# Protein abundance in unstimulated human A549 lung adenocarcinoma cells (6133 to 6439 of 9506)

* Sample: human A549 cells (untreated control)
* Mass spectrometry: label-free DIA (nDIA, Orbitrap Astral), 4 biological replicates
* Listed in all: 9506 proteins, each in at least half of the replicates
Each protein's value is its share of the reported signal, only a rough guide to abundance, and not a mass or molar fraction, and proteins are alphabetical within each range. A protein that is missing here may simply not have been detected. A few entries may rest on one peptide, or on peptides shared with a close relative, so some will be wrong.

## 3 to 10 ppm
gene	protein_name
ABL2	Tyrosine-protein kinase ABL2
ADAM15	Disintegrin and metalloproteinase domain-containing protein 15
ADGRG6	Adhesion G-protein coupled receptor G6
AGO3	Protein argonaute-3
AGTPBP1	Cytosolic carboxypeptidase 1
ANPEP	Aminopeptidase N
ANTXR2	Anthrax toxin receptor 2
AP3M2	AP-3 complex subunit mu-2
AP4M1	AP-4 complex subunit mu-1
APBB1	Amyloid beta precursor protein binding family B member 1
AQP11	Aquaporin-11
ARHGAP21	Rho GTPase-activating protein 21
ARID4B	AT-rich interactive domain-containing protein 4B
ARL4C	ADP-ribosylation factor-like protein 4C
ARLN	Sarcoplasmic/endoplasmic reticulum calcium ATPase regulator ARLN
ARRDC1	Arrestin domain-containing protein 1
ASH1L	Histone-lysine N-methyltransferase ASH1L
ATF7	Cyclic AMP-dependent transcription factor ATF-7
ATG13	Autophagy-related protein 13
ATL1	Atlastin-1
ATP11A	Phospholipid-transporting ATPase IH
ATP9A	Probable phospholipid-transporting ATPase IIA
BDH1	D-beta-hydroxybutyrate dehydrogenase, mitochondrial
BLM	RecQ-like DNA helicase BLM
BLTP3B	Bridge-like lipid transfer protein family member 3B
BRAF	Serine/threonine-protein kinase B-raf
BRCA1	Breast cancer type 1 susceptibility protein
BRF1	Transcription factor IIIB 90 kDa subunit
BRWD3	Bromodomain and WD repeat-containing protein 3
C19orf47	Uncharacterized protein C19orf47
C1orf52	UPF0690 protein C1orf52
C5orf24	UPF0461 protein C5orf24
C6orf47	Uncharacterized protein C6orf47
CAAP1	Caspase activity and apoptosis inhibitor 1
CAMLG	Guided entry of tail-anchored proteins factor CAMLG
CAPN5	Calpain-5
CASP2	Caspase-2
CC2D2A	Coiled-coil and C2 domain-containing protein 2A
CCDC32	Coiled-coil domain-containing protein 32
CCNL1	Cyclin-L1
CDKN1B	Cyclin-dependent kinase inhibitor 1B
CDR2L	Cerebellar degeneration-related protein 2-like
CEP85	Centrosomal protein of 85 kDa
CHCHD10	Coiled-coil-helix-coiled-coil-helix domain-containing protein 10, mitochondrial
CHST14	Carbohydrate sulfotransferase 14
CHSY1	Chondroitin sulfate synthase 1
CHTF8	Chromosome transmission fidelity protein 8 homolog
CKLF	Chemokine-like factor
CKS1B	Cyclin-dependent kinases regulatory subunit 1
CLDN1	Claudin-1
CLN3	Battenin
CMTM4	CKLF-like MARVEL transmembrane domain-containing protein 4
COA1	Cytochrome c oxidase assembly factor 1 homolog
COL4A2	Collagen alpha-2(IV) chain
COMTD1	Catechol O-methyltransferase domain-containing protein 1
CRELD1	Protein disulfide isomerase CRELD1
CROT	Peroxisomal carnitine O-octanoyltransferase
CTIF	CBP80/20-dependent translation initiation factor
CYB5R4	Cytochrome b5 reductase 4
CYHR1	Cysteine and histidine-rich protein 1
DAP	Death-associated protein 1
DCAF11	DDB1- and CUL4-associated factor 11
DCAF6	DDB1- and CUL4-associated factor 6
DCP1B	mRNA-decapping enzyme 1B
DERL2	Derlin-2
DGLUCY	D-glutamate cyclase, mitochondrial
DHDDS	Dehydrodolichyl diphosphate synthase complex subunit DHDDS
DIPK2A	Divergent protein kinase domain 2A
DNAJB2	DnaJ homolog subfamily B member 2
DOK4	Docking protein 4
DOP1B	Protein DOP1B
DPH6	Diphthine--ammonia ligase
DUSP11	RNA/RNP complex-1-interacting phosphatase
EDRF1	Erythroid differentiation-related factor 1
EFNB1	Ephrin-B1
ENPP1	Ectonucleotide pyrophosphatase/phosphodiesterase family member 1
ERICH5	Glutamate-rich protein 5
ERO1B	ERO1-like protein beta
ESS2	Splicing factor ESS-2 homolog
ETV6	Transcription factor ETV6
EVPL	Envoplakin
F8A1	40-kDa huntingtin-associated protein
FAM234A	Protein FAM234A
FAM241A	Uncharacterized protein FAM241A
FAM8A1	Protein FAM8A1
FANCA	Fanconi anemia group A protein
FARP2	FERM, ARHGEF and pleckstrin domain-containing protein 2
FASTKD3	FAST kinase domain-containing protein 3, mitochondrial
FBXO17	F-box only protein 17
FDX2	Ferredoxin-2, mitochondrial
FES	Tyrosine-protein kinase Fes/Fps
FGD1	FYVE, RhoGEF and PH domain-containing protein 1
FGFR1OP2	FGFR1 oncogene partner 2
FIG4	Polyphosphoinositide phosphatase
FKBP7	Peptidyl-prolyl cis-trans isomerase FKBP7
FNBP1	Formin-binding protein 1
FOSL2	Fos-related antigen 2
FSD1	Fibronectin type III and SPRY domain-containing protein 1
GABRA2	Gamma-aminobutyric acid receptor subunit alpha-2
GAL3ST1	Galactosylceramide sulfotransferase
GCHFR	GTP cyclohydrolase 1 feedback regulatory protein
GDE1	Glycerophosphodiester phosphodiesterase 1
GDPGP1	GDP-D-glucose phosphorylase 1
GKAP1	G kinase-anchoring protein 1
GMEB2	Glucocorticoid modulatory element-binding protein 2
GMNN	Geminin
GNB4	Guanine nucleotide-binding protein subunit beta-4
GPCPD1	Glycerophosphocholine phosphodiesterase GPCPD1
H2AC18	Histone H2A type 2-A
HABP4	Intracellular hyaluronan-binding protein 4
HDAC8	Histone deacetylase 8
HERPUD1	Homocysteine-responsive endoplasmic reticulum-resident ubiquitin-like domain member 1 protein
HMGXB4	HMG domain-containing protein 4
HSP90AA4P	Putative heat shock protein HSP 90-alpha A4
HSPA6	Heat shock 70 kDa protein 6
ICE2	Little elongation complex subunit 2
IFI30	Gamma-interferon-inducible lysosomal thiol reductase
ING3	Inhibitor of growth protein 3
INPP4A	Inositol polyphosphate-4-phosphatase type I A
IQSEC1	IQ motif and SEC7 domain-containing protein 1
IRF2	Interferon regulatory factor 2
ITFG1	T-cell immunomodulatory protein
ITM2B	Integral membrane protein 2B
ITM2C	Integral membrane protein 2C
JTB	Protein JTB
KCNAB2	Voltage-gated potassium channel subunit beta-2
KCTD10	BTB/POZ domain-containing adapter for CUL3-mediated RhoA degradation protein 3
KDELR3	ER lumen protein-retaining receptor 3
KDM2B	Lysine-specific demethylase 2B
KDM3A	Lysine-specific demethylase 3A
KDM5A	Lysine-specific demethylase 5A
KHDC4	KH homology domain-containing protein 4
KLHL11	Kelch-like protein 11
KMT2D	Histone-lysine N-methyltransferase 2D
L3MBTL2	Lethal(3)malignant brain tumor-like protein 2
LAMA3	Laminin subunit alpha-3
LAMB2	Laminin subunit beta-2
LETMD1	LETM1 domain-containing protein 1
LIG4	DNA ligase 4
LIMS2	LIM and senescent cell antigen-like-containing domain protein 2
LIN9	Protein lin-9 homolog
LIX1L	LIX1-like protein
LPIN2	Phosphatidate phosphatase LPIN2
LRCH4	Leucine-rich repeat and calponin homology domain-containing protein 4
LRP6	Low-density lipoprotein receptor-related protein 6
LRRC42	Leucine-rich repeat-containing protein 42
MACO1	Macoilin
MAGED1	Melanoma-associated antigen D1
MAP7D3	MAP7 domain-containing protein 3
MARF1	Meiosis regulator and mRNA stability factor 1
MAST2	Microtubule-associated serine/threonine-protein kinase 2
MASTL	Serine/threonine-protein kinase greatwall
MBNL2	Muscleblind-like protein 2
MERTK	Tyrosine-protein kinase Mer
METTL21A	Protein N-lysine methyltransferase METTL21A
MICALL2	MICAL-like protein 2
MIF4GD	MIF4G domain-containing protein
MINK1	Misshapen-like kinase 1
MKLN1	Muskelin
MLLT1	Protein ENL
MPC1	Mitochondrial pyruvate carrier 1
MRS2	Magnesium transporter MRS2 homolog, mitochondrial
MSL2	E3 ubiquitin-protein ligase MSL2
MTCL2	Microtubule cross-linking factor 2
MUC5AC	Mucin-5AC
MYL5	Myosin light chain 5
NAXD	ATP-dependent (S)-NAD(P)H-hydrate dehydratase
NEXN	Nexilin
NFX1	Transcriptional repressor NF-X1
NHLRC3	NHL repeat-containing protein 3
NHS	Actin remodeling regulator NHS
NKTR	NK-tumor recognition protein
NME6	Nucleoside diphosphate kinase 6
NSRP1	Nuclear speckle splicing regulatory protein 1
ORMDL2	ORM1-like protein 2
OTUB2	Ubiquitin thioesterase OTUB2
PAAT	ATPase PAAT
PANK1	Pantothenate kinase 1
PANX1	Pannexin-1
PAQR5	Membrane progestin receptor gamma
PARP16	Protein mono-ADP-ribosyltransferase PARP16
PARP9	Protein mono-ADP-ribosyltransferase PARP9
PATZ1	POZ-, AT hook-, and zinc finger-containing protein 1
PCGF1	Polycomb group RING finger protein 1
PCGF2	Polycomb group RING finger protein 2
PDP1	[Pyruvate dehydrogenase [acetyl-transferring]]-phosphatase 1, mitochondrial
PGAP4	GPI-N-acetylgalactosamine transferase PGAP4
PLCE1	1-phosphatidylinositol 4,5-bisphosphate phosphodiesterase epsilon-1
PLCH1	1-phosphatidylinositol 4,5-bisphosphate phosphodiesterase eta-1
PLD2	Phospholipase D2
PLEKHA2	Pleckstrin homology domain-containing family A member 2
PLEKHG2	Pleckstrin homology domain-containing family G member 2
PNKD	Probable thioesterase PNKD
PNPLA2	Patatin-like phospholipase domain-containing protein 2
PNPLA7	Patatin-like phospholipase domain-containing protein 7
POLE2	DNA polymerase epsilon subunit 2
POMGNT1	Protein O-linked-mannose beta-1,2-N-acetylglucosaminyltransferase 1
POMGNT2	Protein O-linked-mannose beta-1,4-N-acetylglucosaminyltransferase 2
POMK	Protein O-mannose kinase
POP5	Ribonuclease P/MRP protein subunit POP5
PRAME	Melanoma antigen preferentially expressed in tumors
PREPL	Prolyl endopeptidase-like
PRXL2C	Peroxiredoxin-like 2C
PSEN1	Presenilin-1
PTEN	Phosphatidylinositol 3,4,5-trisphosphate 3-phosphatase and dual-specificity protein phosphatase PTEN
PTPN3	Tyrosine-protein phosphatase non-receptor type 3
PTPRG	Receptor-type tyrosine-protein phosphatase gamma
PTPRM	Receptor-type tyrosine-protein phosphatase mu
PWWP2A	PWWP domain-containing protein 2A
PXK	PX domain-containing protein kinase-like protein
R3HCC1	R3H and coiled-coil domain-containing protein 1
RAB1C	Putative Ras-related protein Rab-1C
RAB29	Ras-related protein Rab-7L1
RAP1GAP	Rap1 GTPase-activating protein 1
RASA2	Ras GTPase-activating protein 2
RBIS	Ribosomal biogenesis factor
RBM6	RNA-binding protein 6
RELL1	RELT-like protein 1
RETREG2	Reticulophagy regulator 2
RFX5	DNA-binding protein RFX5
RIN2	Ras and Rab interactor 2
RIN3	Ras and Rab interactor 3
RMDN2	Regulator of microtubule dynamics protein 2
RNASEL	2-5A-dependent ribonuclease
ROBO1	Roundabout homolog 1
RP9	Retinitis pigmentosa 9 protein
RPP25	Ribonuclease P protein subunit p25
RSPRY1	RING finger and SPRY domain-containing protein 1
RTKN	Rhotekin
SCD5	Stearoyl-CoA desaturase 5
SCYL3	Protein-associating with the carboxyl-terminal domain of ezrin
SDHAF2	Succinate dehydrogenase assembly factor 2, mitochondrial
SECISBP2L	Selenocysteine insertion sequence-binding protein 2-like
SELENOO	Protein adenylyltransferase SelO, mitochondrial
SEMA4B	Semaphorin-4B
SERINC5	Serine incorporator 5
SGO1	Shugoshin 1
SH3BP1	SH3 domain-binding protein 1
SIAE	Sialate O-acetylesterase
SIRT6	NAD-dependent protein deacylase sirtuin-6
SLC30A6	Zinc transporter 6
SLC37A4	Glucose-6-phosphate exchanger SLC37A4
SLC44A2	Choline transporter-like protein 2
SLC46A1	Proton-coupled folate transporter
SLC47A1	Multidrug and toxin extrusion protein 1
SLC5A3	Sodium/myo-inositol cotransporter
SMAD5	Mothers against decapentaplegic homolog 5
SMCR8	Guanine nucleotide exchange protein SMCR8
SMG5	Nonsense-mediated mRNA decay factor SMG5
SMIM11	Small integral membrane protein 11
SMTN	Smoothelin
SMURF1	E3 ubiquitin-protein ligase SMURF1
SNTB1	Beta-1-syntrophin
SNX30	Sorting nexin-30
STK11IP	Serine/threonine-protein kinase 11-interacting protein
STRA6	Receptor for retinol uptake STRA6
STX3	Syntaxin-3
TAB2	TGF-beta-activated kinase 1 and MAP3K7-binding protein 2
TAF12	Transcription initiation factor TFIID subunit 12
TAF6L	TAF6-like RNA polymerase II p300/CBP-associated factor-associated factor 65 kDa subunit 6L
TANK	TRAF family member-associated NF-kappa-B activator
TDRD3	Tudor domain-containing protein 3
TEX30	Testis-expressed protein 30
TFPT	TCF3 fusion partner
TGFBR1	TGF-beta receptor type-1
TGIF1	Homeobox protein TGIF1
TLK1	Serine/threonine-protein kinase tousled-like 1
TMEM126B	Complex I assembly factor TMEM126B, mitochondrial
TMEM179B	Transmembrane protein 179B
TMEM237	Transmembrane protein 237
TMEM63B	Mechanosensitive cation channel TMEM63B
TNFAIP8	Tumor necrosis factor alpha-induced protein 8
TNRC6A	Trinucleotide repeat-containing gene 6A protein
TRAPPC2/TRAPPC2B	Trafficking protein particle complex subunit 2
TRIT1	tRNA dimethylallyltransferase
TRMT10A	tRNA methyltransferase 10 homolog A
TSPYL1	Testis-specific Y-encoded-like protein 1
TWSG1	Twisted gastrulation protein homolog 1
TYSND1	Peroxisomal leader peptide-processing protease
UBE2J1	Ubiquitin-conjugating enzyme E2 J1
UBIAD1	UbiA prenyltransferase domain-containing protein 1
UBR3	E3 ubiquitin-protein ligase UBR3
UCK1	Uridine-cytidine kinase 1
UGT1A6	UDP-glucuronosyltransferase 1A6
UPRT	Uracil phosphoribosyltransferase homolog
USF1	Upstream stimulatory factor 1
UVRAG	UV radiation resistance-associated gene protein
VEZT	Vezatin
VLDLR	Very low-density lipoprotein receptor
VPS8	Vacuolar protein sorting-associated protein 8 homolog
WASHC2C	WASH complex subunit 2C
WBP4	WW domain-binding protein 4
WDR17	WD repeat-containing protein 17
WDR37	WD repeat-containing protein 37
WDR7	WD repeat-containing protein 7
WWC3	Protein WWC3
ZBTB10	Zinc finger and BTB domain-containing protein 10
ZBTB7B	Zinc finger and BTB domain-containing protein 7B
ZC3H8	Zinc finger CCCH domain-containing protein 8
ZCCHC10	Zinc finger CCHC domain-containing protein 10
ZFAND3	AN1-type zinc finger protein 3
ZFAND6	AN1-type zinc finger protein 6
ZFYVE1	Zinc finger FYVE domain-containing protein 1
ZMYM1	Zinc finger MYM-type protein 1
ZNF106	Zinc finger protein 106
ZNF512B	Zinc finger protein 512B
ZNF574	Zinc finger protein 574